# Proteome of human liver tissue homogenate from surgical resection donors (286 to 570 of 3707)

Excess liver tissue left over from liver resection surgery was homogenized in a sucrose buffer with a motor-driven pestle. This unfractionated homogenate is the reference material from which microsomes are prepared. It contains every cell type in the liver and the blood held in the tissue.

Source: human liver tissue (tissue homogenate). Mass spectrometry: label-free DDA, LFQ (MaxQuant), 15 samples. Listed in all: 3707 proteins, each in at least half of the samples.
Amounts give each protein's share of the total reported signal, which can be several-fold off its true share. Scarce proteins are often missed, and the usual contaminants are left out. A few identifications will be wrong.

HSPA1B/HSPA1A (Heat shock 70 kDa protein 1B): 0.071%; APOE (Apolipoprotein E): 0.07%; PGD (6-phosphogluconate dehydrogenase, decarboxylating): 0.07%; CFL1 (Cofilin-1): 0.07%; IVD (Isovaleryl-CoA dehydrogenase, mitochondrial): 0.07%; ACOT1 (Acyl-coenzyme A thioesterase 1): 0.07%; MAOA (Amine oxidase [flavin-containing] A): 0.069%; TALDO1 (Transaldolase): 0.069%; UQCRC2 (Cytochrome b-c1 complex subunit 2, mitochondrial): 0.069%; TXN (Thioredoxin): 0.068%; ECI1 (Enoyl-CoA delta isomerase 1, mitochondrial): 0.068%; SLC2A2 (Solute carrier family 2, facilitated glucose transporter member 2): 0.067%; AKR1D1 (Aldo-keto reductase family 1 member D1): 0.067%; RPS3 (Small ribosomal subunit protein uS3): 0.066%; AK2 (Adenylate kinase 2, mitochondrial): 0.065%; HMGCL (Hydroxymethylglutaryl-CoA lyase, mitochondrial): 0.064%; MTCH2 (Mitochondrial carrier homolog 2): 0.064%; SLC25A1 (Tricarboxylate transport protein, mitochondrial): 0.064%; AGMAT (Guanidino acid hydrolase, mitochondrial): 0.063%; PRDX4 (Peroxiredoxin-4): 0.063%; HNRNPK (Heterogeneous nuclear ribonucleoprotein K): 0.062%; RPS3A (Small ribosomal subunit protein eS1): 0.062%; ACTN1 (Alpha-actinin-1): 0.062%; BAAT (Bile acid-CoA:amino acid N-acyltransferase): 0.062%; ACOX1 (Peroxisomal acyl-coenzyme A oxidase 1): 0.061%; HYOU1 (Hypoxia up-regulated protein 1): 0.061%.
PSME2 (Proteasome activator complex subunit 2): 0.061%; MMUT (Methylmalonyl-CoA mutase, mitochondrial): 0.06%; ACAT2 (Acetyl-CoA acetyltransferase, cytosolic): 0.06%; ATP5F1C (ATP synthase F(1) complex subunit gamma, mitochondrial): 0.06%; ESD (S-formylglutathione hydrolase): 0.059%; MTARC2 (Mitochondrial amidoxime reducing component 2): 0.058%; UGT2B10 (UDP-glucuronosyltransferase 2B10): 0.058%; NME2 (Nucleoside diphosphate kinase B): 0.058%; RPL4 (Large ribosomal subunit protein uL4): 0.058%; H1-0 (Histone H1.0): 0.057%; FLNA (Filamin-A): 0.057%; ANXA2/ANXA2P2 (Annexin A2): 0.057%; CBS (Cystathionine beta-synthase): 0.057%; TUFM (Elongation factor Tu, mitochondrial): 0.057%; RTN4 (Reticulon-4): 0.057%; ASPDH (Aspartate dehydrogenase domain-containing protein): 0.056%; PIPOX (Peroxisomal sarcosine oxidase): 0.056%; RPSA (Small ribosomal subunit protein uS2): 0.056%; VCL (Vinculin): 0.056%; GYS2 (Glycogen [starch] synthase, liver): 0.056%; ATP5PD (ATP synthase peripheral stalk subunit d, mitochondrial): 0.056%; ATP5PB (ATP synthase peripheral stalk subunit b, mitochondrial): 0.056%; HAGH (Hydroxyacylglutathione hydrolase, mitochondrial): 0.055%; UQCRC1 (Cytochrome b-c1 complex subunit 1, mitochondrial): 0.055%; PRKCSH (Glucosidase 2 subunit beta): 0.055%; CYP27A1 (Sterol 26-hydroxylase, mitochondrial): 0.055%.
ENO3 (Beta-enolase): 0.055%; GNMT (Glycine N-methyltransferase): 0.055%; LRPPRC (Leucine-rich PPR motif-containing protein, mitochondrial): 0.055%; AK4 (Adenylate kinase 4, mitochondrial): 0.055%; CTH (Cystathionine gamma-lyase): 0.054%; DYNC1H1 (Cytoplasmic dynein 1 heavy chain 1): 0.054%; EIF4A1 (Eukaryotic initiation factor 4A-I): 0.053%; RPL3 (Large ribosomal subunit protein uL3): 0.053%; ATP5PO (ATP synthase peripheral stalk subunit OSCP, mitochondrial): 0.053%; PSAT1 (Phosphoserine aminotransferase): 0.052%; MGST1 (Microsomal glutathione S-transferase 1): 0.052%; ALDOA (Fructose-bisphosphate aldolase A): 0.052%; RPLP0 (Large ribosomal subunit protein uL10): 0.052%; DDI2 (Protein DDI1 homolog 2): 0.052%; PSMA1 (Proteasome subunit alpha type-1): 0.052%; APMAP (Adipocyte plasma membrane-associated protein): 0.051%; HNRNPM (Heterogeneous nuclear ribonucleoprotein M): 0.051%; H3-7 (Histone H3-7): 0.051%; CPT2 (Carnitine O-palmitoyltransferase 2, mitochondrial): 0.051%; ATP1A1 (Sodium/potassium-transporting ATPase subunit alpha-1): 0.051%; PLS3 (Plastin-3): 0.051%; NIT2 (Omega-amidase NIT2): 0.051%; HINT1 (Adenosine 5'-monophosphoramidase HINT1): 0.051%; STOM (Stomatin): 0.05%; RPS9 (Small ribosomal subunit protein uS4): 0.05%; COX4I1 (Cytochrome c oxidase subunit 4 isoform 1, mitochondrial): 0.05%.
ERP29 (Endoplasmic reticulum resident protein 29): 0.05%; SLC25A3 (Solute carrier family 25 member 3): 0.05%; ECI2 (Enoyl-CoA delta isomerase 2): 0.05%; XDH (Xanthine dehydrogenase/oxidase): 0.05%; SEC14L2 (SEC14-like protein 2): 0.05%; PFKL (ATP-dependent 6-phosphofructokinase, liver type): 0.05%; GSTK1 (Glutathione S-transferase kappa 1): 0.05%; NCL (Nucleolin): 0.049%; SLC4A1 (Band 3 anion transport protein): 0.049%; ABCD3 (ATP-binding cassette sub-family D member 3): 0.049%; DLD (Dihydrolipoyl dehydrogenase, mitochondrial): 0.048%; TYMP (Thymidine phosphorylase): 0.048%; AADAC (Arylacetamide deacetylase): 0.048%; MYH10 (Myosin-10): 0.048%; HRG (Histidine-rich glycoprotein): 0.048%; CYP2D6 (Cytochrome P450 2D6): 0.048%; RPS4X (Small ribosomal subunit protein eS4, X isoform): 0.048%; H6PD (GDH/6PGL endoplasmic bifunctional protein): 0.048%; CMPK1 (UMP-CMP kinase): 0.048%; PCBD1 (Pterin-4-alpha-carbinolamine dehydratase): 0.047%; HDLBP (Vigilin): 0.047%; NPM1 (Nucleophosmin): 0.047%; STT3A (Dolichyl-diphosphooligosaccharide--protein glycosyltransferase subunit STT3A): 0.047%; PNPO (Pyridoxine-5'-phosphate oxidase): 0.047%; PRDX5 (Peroxiredoxin-5, mitochondrial): 0.046%; GSTM1 (Glutathione S-transferase Mu 1): 0.046%.
LMAN1 (Protein ERGIC-53): 0.046%; YWHAG (14-3-3 protein gamma): 0.046%; PPIA (Peptidyl-prolyl cis-trans isomerase A): 0.046%; GATD3 (Glutamine amidotransferase-like class 1 domain-containing protein 3, mitochondrial): 0.045%; SERPINC1 (Antithrombin-III): 0.045%; RPL13 (Large ribosomal subunit protein eL13): 0.045%; AASS (Alpha-aminoadipic semialdehyde synthase, mitochondrial): 0.044%; RAD23B (UV excision repair protein RAD23 homolog B): 0.044%; AK3 (GTP:AMP phosphotransferase AK3, mitochondrial): 0.044%; RPL7A (Large ribosomal subunit protein eL8): 0.044%; PSMA7 (Proteasome subunit alpha type-7): 0.044%; CCT2 (T-complex protein 1 subunit beta): 0.044%; DDOST (Dolichyl-diphosphooligosaccharide--protein glycosyltransferase 48 kDa subunit): 0.044%; COL6A2 (Collagen alpha-2(VI) chain): 0.044%; S100A8 (Protein S100-A8): 0.043%; COPA (Coatomer subunit alpha): 0.043%; QPRT (Nicotinate-nucleotide pyrophosphorylase [carboxylating]): 0.043%; COMT (Catechol O-methyltransferase): 0.043%; EIF5A/EIF5AL1 (Eukaryotic translation initiation factor 5A-1): 0.043%; LSS (Lanosterol synthase): 0.042%; RPL7 (Large ribosomal subunit protein uL30): 0.042%; CAP1 (Adenylyl cyclase-associated protein 1): 0.042%; MCCC2 (Methylcrotonoyl-CoA carboxylase beta chain, mitochondrial): 0.042%; ACOT13 (Acyl-coenzyme A thioesterase 13): 0.042%; HIBADH (3-hydroxyisobutyrate dehydrogenase, mitochondrial): 0.042%; BHMT2 (S-methylmethionine--homocysteine S-methyltransferase BHMT2): 0.042%.
RGN (Regucalcin): 0.041%; SFXN1 (Sideroflexin-1): 0.041%; TUBB (Tubulin beta chain): 0.041%; LCP1 (Plastin-2): 0.041%; PRDX3 (Thioredoxin-dependent peroxide reductase, mitochondrial): 0.041%; SUCLG1 (Succinate--CoA ligase [ADP/GDP-forming] subunit alpha, mitochondrial): 0.041%; AARS1 (Alanine--tRNA ligase, cytoplasmic): 0.041%; IMMT (MICOS complex subunit MIC60): 0.04%; HSDL2 (Hydroxysteroid dehydrogenase-like protein 2): 0.04%; RPL6 (Large ribosomal subunit protein eL6): 0.04%; ECHDC2 (Enoyl-CoA hydratase domain-containing protein 2, mitochondrial): 0.04%; CTNNA1 (Catenin alpha-1): 0.04%; WDR1 (WD repeat-containing protein 1): 0.04%; ACAD11 (Acyl-CoA dehydrogenase family member 11): 0.04%; RPS2 (Small ribosomal subunit protein uS5): 0.04%; NDRG2 (Protein NDRG2): 0.04%; OPLAH (5-oxoprolinase): 0.04%; ORM1 (Alpha-1-acid glycoprotein 1): 0.039%; HNRNPA1/HNRNPA1L2 (Heterogeneous nuclear ribonucleoprotein A1): 0.039%; ARHGDIA (Rho GDP-dissociation inhibitor 1): 0.039%; ENTPD5 (Nucleoside diphosphate phosphatase ENTPD5): 0.039%; IGKV3-11: 0.039%; RPS18 (Small ribosomal subunit protein uS13): 0.039%; SDHB (Succinate dehydrogenase [ubiquinone] iron-sulfur subunit, mitochondrial): 0.039%; YWHAB (14-3-3 protein beta/alpha): 0.039%; CRAT (Carnitine O-acetyltransferase): 0.039%.
PCYOX1 (Prenylcysteine oxidase 1): 0.039%; REEP6 (Receptor expression-enhancing protein 6): 0.039%; NAMPT (Nicotinamide phosphoribosyltransferase): 0.039%; RPS8 (Small ribosomal subunit protein eS8): 0.039%; PCCA (Propionyl-CoA carboxylase alpha chain, mitochondrial): 0.039%; ARF1/ARF3 (ADP-ribosylation factor 1): 0.038%; NDUFS1 (NADH-ubiquinone oxidoreductase 75 kDa subunit, mitochondrial): 0.038%; GALE (UDP-glucose 4-epimerase): 0.038%; PGRMC1 (Membrane-associated progesterone receptor component 1): 0.038%; RACK1 (Small ribosomal subunit protein RACK1): 0.037%; RPL18 (Large ribosomal subunit protein eL18): 0.037%; PON1 (Serum paraoxonase/arylesterase 1): 0.037%; VTN (Vitronectin): 0.037%; PSMA3 (Proteasome subunit alpha type-3): 0.037%; PSAP (Prosaposin): 0.037%; PPID (Peptidyl-prolyl cis-trans isomerase D): 0.037%; RPS11 (Small ribosomal subunit protein uS17): 0.036%; APEH (Acylamino-acid-releasing enzyme): 0.036%; MYO1B (Unconventional myosin-Ib): 0.036%; GSTZ1 (Maleylacetoacetate isomerase): 0.036%; ATP2A2 (Sarcoplasmic/endoplasmic reticulum calcium ATPase 2): 0.036%; RPS7 (Small ribosomal subunit protein eS7): 0.036%; PABPC1/PABPC3 (Polyadenylate-binding protein 1): 0.036%; IGLL5: 0.036%; CYP8B1 (7-alpha-hydroxycholest-4-en-3-one 12-alpha-hydroxylase): 0.036%; CAND1 (Cullin-associated NEDD8-dissociated protein 1): 0.036%.
PCCB (Propionyl-CoA carboxylase beta chain, mitochondrial): 0.036%; DDAH1 (N(G),N(G)-dimethylarginine dimethylaminohydrolase 1): 0.036%; APRT (Adenine phosphoribosyltransferase): 0.036%; SEC23A (Protein transport protein Sec23A): 0.035%; PGLS (6-phosphogluconolactonase): 0.035%; CCT3 (T-complex protein 1 subunit gamma): 0.035%; HPX (Hemopexin): 0.035%; RPLP2 (Large ribosomal subunit protein P2): 0.035%; GC (Vitamin D-binding protein): 0.035%; EIF3A (Eukaryotic translation initiation factor 3 subunit A): 0.035%; ACSL5 (Long-chain-fatty-acid--CoA ligase 5): 0.034%; MOGS (Mannosyl-oligosaccharide glucosidase): 0.034%; GCDH (Glutaryl-CoA dehydrogenase, mitochondrial): 0.034%; RPS13 (Small ribosomal subunit protein uS15): 0.034%; ATP5MG (ATP synthase F(0) complex subunit g, mitochondrial): 0.034%; APOA2 (Apolipoprotein A-II): 0.034%; MYL12B (Myosin regulatory light chain 12B): 0.034%; LONP1 (Lon protease homolog, mitochondrial): 0.034%; RPL13A (Large ribosomal subunit protein uL13): 0.034%; C11orf54 (Ester hydrolase C11orf54): 0.033%; CCT5 (T-complex protein 1 subunit epsilon): 0.033%; SEC31A (Protein transport protein Sec31A): 0.033%; CALD1 (Caldesmon): 0.033%; COPG1 (Coatomer subunit gamma-1): 0.033%; LRP1 (Prolow-density lipoprotein receptor-related protein 1): 0.032%; LTA4H (Leukotriene A-4 hydrolase): 0.032%.
RPL5 (Large ribosomal subunit protein uL18): 0.032%; RPL8 (Large ribosomal subunit protein uL2): 0.032%; PPP2R1A (Serine/threonine-protein phosphatase 2A 65 kDa regulatory subunit A alpha isoform): 0.032%; CYCS (Cytochrome c): 0.032%; RAB1A (Ras-related protein Rab-1A): 0.032%; RPS16 (Small ribosomal subunit protein uS9): 0.032%; RPL15 (Large ribosomal subunit protein eL15): 0.032%; GLO1 (Lactoylglutathione lyase): 0.032%; GDA (Guanine deaminase): 0.032%; COPB1 (Coatomer subunit beta): 0.031%; BCAP31 (B-cell receptor-associated protein 31): 0.031%; NDUFA4 (Cytochrome c oxidase subunit NDUFA4): 0.031%; TCP1 (T-complex protein 1 subunit alpha): 0.031%; UGT1A1 (UDP-glucuronosyltransferase 1A1): 0.031%; SLC25A20 (Mitochondrial carnitine/acylcarnitine carrier protein): 0.031%; CCT4 (T-complex protein 1 subunit delta): 0.031%; PRKDC (DNA-dependent protein kinase catalytic subunit): 0.031%; XRCC6 (X-ray repair cross-complementing protein 6): 0.031%; RPL17 (Large ribosomal subunit protein uL22): 0.031%; ST13/ST13P5 (Hsc70-interacting protein): 0.031%; RPL14 (Large ribosomal subunit protein eL14): 0.031%; CCT6A (T-complex protein 1 subunit zeta): 0.031%; DHTKD1 (2-oxoadipate dehydrogenase complex component E1): 0.031%; CCT8 (T-complex protein 1 subunit theta): 0.031%; PNP (Purine nucleoside phosphorylase): 0.031%; RPS6 (Small ribosomal subunit protein eS6): 0.03%.
RPS17 (Small ribosomal subunit protein eS17): 0.03%; PKM (Pyruvate kinase PKM): 0.03%; OGDHL (2-oxoglutarate dehydrogenase-like, mitochondrial): 0.03%; SCCPDH (Saccharopine dehydrogenase-like oxidoreductase): 0.03%; HSD17B12 (Very-long-chain 3-oxoacyl-CoA reductase): 0.03%; CTNNB1 (Catenin beta-1): 0.03%; PECR (Peroxisomal trans-2-enoyl-CoA reductase): 0.03%; FDPS (Farnesyl pyrophosphate synthase): 0.03%; RPL35A (Large ribosomal subunit protein eL33): 0.03%; UGGT1 (UDP-glucose:glycoprotein glucosyltransferase 1): 0.03%; CPT1A (Carnitine O-palmitoyltransferase 1, liver isoform): 0.03%; XRCC5 (X-ray repair cross-complementing protein 5): 0.03%; HSD17B11 (Estradiol 17-beta-dehydrogenase 11): 0.03%; AKR7A2 (Aflatoxin B1 aldehyde reductase member 2): 0.03%; ECHDC3 (Enoyl-CoA hydratase domain-containing protein 3, mitochondrial): 0.029%; HSD17B8 ((3R)-3-hydroxyacyl-CoA dehydrogenase): 0.029%; ANPEP (Aminopeptidase N): 0.029%; DHRS4 (Dehydrogenase/reductase SDR family member 4): 0.029%; CAPN1 (Calpain-1 catalytic subunit): 0.029%; PGM2 (Phosphopentomutase): 0.029%; RARS1 (Arginine--tRNA ligase, cytoplasmic): 0.029%; PDIA5 (Protein disulfide-isomerase A5): 0.029%; SPR (Sepiapterin reductase): 0.029%; RPS5 (Small ribosomal subunit protein uS7): 0.029%; CS (Citrate synthase, mitochondrial): 0.029%; DLST (Dihydrolipoyllysine-residue succinyltransferase component of 2-oxoglutarate dehydrogenase complex, mitochondrial): 0.029%.
AP2B1 (AP-2 complex subunit beta): 0.029%; CSE1L (Exportin-2): 0.029%; HMGB1/HMGB1P1 (High mobility group protein B1): 0.029%; MYL6 (Myosin light polypeptide 6): 0.028%; IGLC2/IGLC3/IGLC6 (Immunoglobulin lambda constant 2): 0.028%; EPRS1 (Bifunctional glutamate/proline--tRNA ligase): 0.028%; ARF4 (ADP-ribosylation factor 4): 0.028%; SEC61A1/SEC61A2 (Protein transport protein Sec61 subunit alpha isoform 1): 0.028%; PCBP1 (Poly(rC)-binding protein 1): 0.028%; DDB1 (DNA damage-binding protein 1): 0.028%; AP2A2 (AP-2 complex subunit alpha-2): 0.028%; TARS1 (Threonine--tRNA ligase 1, cytoplasmic): 0.028%; GNAI2 (Guanine nucleotide-binding protein G(i) subunit alpha-2): 0.028%; SPTBN2 (Spectrin beta chain, non-erythrocytic 2): 0.028%; SUOX (Sulfite oxidase, mitochondrial): 0.028%; HNRNPU (Heterogeneous nuclear ribonucleoprotein U): 0.028%; CP (Ceruloplasmin): 0.027%; CCT7 (T-complex protein 1 subunit eta): 0.027%; TXNDC5 (Thioredoxin domain-containing protein 5): 0.027%; PRKAR2A (cAMP-dependent protein kinase type II-alpha regulatory subunit): 0.027%; DSP (Desmoplakin): 0.027%; SERPINA3 (Alpha-1-antichymotrypsin): 0.027%; HNRNPC (Heterogeneous nuclear ribonucleoproteins C1/C2): 0.027%; ITIH4 (Inter-alpha-trypsin inhibitor heavy chain H4): 0.027%; CLU (Clusterin): 0.027%.